Helicobacter pylori Large ribosomal subunit protein uL5 (rplE)

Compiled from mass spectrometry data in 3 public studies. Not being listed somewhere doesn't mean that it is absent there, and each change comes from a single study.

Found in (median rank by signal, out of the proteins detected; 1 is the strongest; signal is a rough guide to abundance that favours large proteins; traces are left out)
cultured cells  rank 140 of 1100 (3 studies, 18 to 160)

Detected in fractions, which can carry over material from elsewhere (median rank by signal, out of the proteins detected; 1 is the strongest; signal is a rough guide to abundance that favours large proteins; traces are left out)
cultured cells, shaving supernatant  rank 190 of 800 (1 study)

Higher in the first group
trypsin shaving vs no trypsin, 10 min, unfixed cells, in shaving supernatant of live Helicobacter pylori strain J99 cells: 5.3× (n=4)
trypsin shaving vs no trypsin, 20 min, unfixed cells, in shaving supernatant of live Helicobacter pylori strain J99 cells: 3.7× (n=4)
trypsin shaving vs no trypsin, 30 min, unfixed cells, in shaving supernatant of live Helicobacter pylori strain J99 cells: 2.7× (n=4)